# COBL8 COBRA-like protein 8 in Arabidopsis thaliana

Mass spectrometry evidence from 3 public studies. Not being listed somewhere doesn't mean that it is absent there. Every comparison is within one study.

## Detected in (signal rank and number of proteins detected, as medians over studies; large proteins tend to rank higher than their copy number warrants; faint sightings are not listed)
root — #4600 of 7800 (2 studies, 4500 to 4700)

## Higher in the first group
snap33-1 mutant vs wild type, in 12-day-old Arabidopsis thaliana seedlings: 5.1× (n=3)

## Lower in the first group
10 mM KNO3 vs 1 mM KNO3, in anac mutant, in roots of 11-day-old Arabidopsis thaliana seedlings: 2.8× (n=3)